## LPO Lactoperoxidase, Homo sapiens

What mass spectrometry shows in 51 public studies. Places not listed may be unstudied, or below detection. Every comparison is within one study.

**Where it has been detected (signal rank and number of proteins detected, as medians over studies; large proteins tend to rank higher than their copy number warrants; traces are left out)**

tear fluid and conjunctival cells [#34 of 1100 (1 study)]
sputum [#47 of 1400 (4 studies, 34 to 280)]
saliva [#40 of 500 (16 studies, middle half 30 to 58)]
tear fluid [#89 of 2100 (8 studies, middle half 65 to 110)]
ocular surface [#98 of 1600 (1 study)]
saliva (microbial community with Homo sapiens) [#100 of 1200 (2 studies, 66 to 140)]
breast milk [#52 of 270 (2 studies, 40 to 65)]
bronchoalveolar lavage fluid [#190 of 1800 (3 studies, 62 to 570)]
nasal secretions [#330 of 1400 (1 study)]
nasal mucosa [#600 of 4000 (1 study)]
feces [#250 of 610 (1 study)]
upper respiratory tract swabs (Homo sapiens with Severe acute respiratory syndrome coronavirus 2) [#480 of 1200 (1 study)]
dental plaque (microbial community with Homo sapiens) [#900 of 2500 (1 study)]
gingival crevicular fluid (Homo sapiens with microbial community) [#1300 of 2500 (1 study)]

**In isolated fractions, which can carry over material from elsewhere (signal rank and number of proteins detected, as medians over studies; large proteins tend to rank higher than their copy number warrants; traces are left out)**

salivary pellicle, 3-min pellicle [#36 of 350 (1 study)]
saliva, extracellular vesicles [#62 of 720 (2 studies, 46 to 77)]
bronchoalveolar lavage fluid, depleted of abundant proteins [#140 of 1700 (1 study)]
salivary pellicle, pellicle [#92 of 450 (1 study)]

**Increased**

about 26 weeks vs about 20 weeks of gestation [albumin-depleted amniotic fluid from pregnant women]: 1.5-fold (n=7)
about 31-33 weeks vs about 20 weeks of gestation [albumin-depleted amniotic fluid from pregnant women]: 3.7-fold (n=7)
about 31-33 weeks vs about 26 weeks of gestation [albumin-depleted amniotic fluid from pregnant women]: 2.2-fold (n=7)
term vs second trimester gestation [extracellular vesicles isolated from human amniotic fluid]: 13-fold (n=6)
Torin2 (24 h) vs DMSO [human HMC3 microglial cells]: 1.9-fold (n=3)
6 months after non-surgical periodontal treatment vs before treatment [saliva of adults with stage III grade C periodontitis]: 2-fold (n=10)
primary ciliary dyskinesia vs cystic fibrosis before therapy [sputum of adults and adolescents]: 2.1-fold (n=29)

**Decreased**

salivary duct carcinoma vs non-tumoral tissue [FFPE salivary gland tissue from patients]: 21-fold (n=3)
Sjögren's syndrome dry eye vs healthy subjects [tear fluid collected on Schirmer strips from human adults]: 4-fold (n=6)